== Pseudomonas aeruginosa dnaN, Beta sliding clamp ==

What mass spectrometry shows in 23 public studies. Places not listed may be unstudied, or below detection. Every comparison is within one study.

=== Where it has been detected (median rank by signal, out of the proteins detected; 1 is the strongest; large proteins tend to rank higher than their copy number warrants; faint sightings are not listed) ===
  pellicle biofilm [#69 of 1800 (1 study)]
  cultured cells (Pseudomonas aeruginosa with Pseudomonas phage WCHPA-P1) [#130 of 3400 (1 study)]
  cultured cells (Pseudomonas aeruginosa with Pseudomonas phage phiKZ) [#130 of 3000 (2 studies, 85 to 180)]
  cultured cells [#140 of 2700 (17 studies, middle half 110 to 190)]
  intracellular in epithelial cells (Pseudomonas aeruginosa with Homo sapiens) [#310 of 4200 (1 study)]
  cultured cells (Pseudomonas aeruginosa with Achromobacter xylosoxidans) [#220 of 840 (1 study)]

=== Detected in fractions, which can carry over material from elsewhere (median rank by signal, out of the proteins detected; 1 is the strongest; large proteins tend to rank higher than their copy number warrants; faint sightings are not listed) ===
  cultured cells, soluble fraction [#150 of 2200 (1 study)]
  cultured cells, membranes [#240 of 3600 (1 study)]
  cultured cells, cell surface [#140 of 930 (1 study)]
  cultured cells, extracellular vesicles [#410 of 1800 (1 study)]

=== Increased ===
  nutrient-replete growth vs 48 h nitrogen starvation — Pseudomonas aeruginosa UCBPP-PA14 cells in MOPS minimal medium — 2.1× (n=4)

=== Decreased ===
  carbenicillin (4 h) vs untreated 4 h control — Pseudomonas aeruginosa clinical isolate LESB58 grown in cation-adjusted Mueller-Hinton broth — 1.7× (n=4)